# acrA (Acriflavine resistance protein A), Acinetobacter baumannii [D0CDQ2]

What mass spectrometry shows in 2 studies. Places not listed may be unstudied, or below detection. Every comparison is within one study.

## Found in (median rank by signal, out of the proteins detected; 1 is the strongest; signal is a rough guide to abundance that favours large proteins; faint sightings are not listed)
• cultured cells	no. 350 of 1800 (2 studies, 260 to 440)

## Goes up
• Acinetobacter baumannii ATCC 19606 cells | xanthocillin X-resistant mutants vs wild type | 1.5x (n=4)

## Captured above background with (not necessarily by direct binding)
• avidin pull-downs from membrane fraction of Acinetobacter baumannii ATCC 19606 cells | XPP probe vs DMSO, UV irradiated, membranes | 2x (n=4)